**Large ribosomal subunit protein uL16 (rplP) in Bacillus subtilis**

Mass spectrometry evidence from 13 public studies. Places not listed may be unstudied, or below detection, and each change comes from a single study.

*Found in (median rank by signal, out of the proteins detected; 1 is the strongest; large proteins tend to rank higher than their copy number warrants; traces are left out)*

  cultured cells | no. 140 of 1600 (9 studies, middle half 73 to 470)
  pellicle biofilm | no. 290 of 2500 (1 study)
  spores | no. 300 of 1500 (2 studies, 200 to 400)

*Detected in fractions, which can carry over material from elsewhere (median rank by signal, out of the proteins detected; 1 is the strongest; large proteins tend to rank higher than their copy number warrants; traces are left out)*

  cultured cells, cytosol | no. 52 of 1100 (1 study)
  cultured cells, soluble fraction | no. 120 of 1700 (1 study)

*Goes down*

  3% ethanol (60 min) vs untreated [Bacillus subtilis PY79 wild-type cells]: 2.1× (n=3)
  3% ethanol (60 min) vs untreated, in stressosome deletion strain [Bacillus subtilis PY79 cells with clean deletion of rsbRA-rsbS and all other stressosome components]: 2.2× (n=3)
  3% ethanol (60 min) vs untreated, in rsbRA/rsbS stop-codon strain [Bacillus subtilis PY79 cells with stop codons in rsbRA and rsbS and deletion of other stressosome components]: 2.2× (n=3)
  60 min at 54 °C vs before heat shock, wild type [Bacillus subtilis cultures grown in LB medium at 37 °C]: 1.9× (n=3)
  60 min at 54 °C vs before heat shock, ymcA deletion [Bacillus subtilis cultures grown in LB medium at 37 °C]: 1.9× (n=3)
  transition phase vs late exponential phase, wild type [Bacillus subtilis 168 cells grown in LB]: 2.5× (n=4)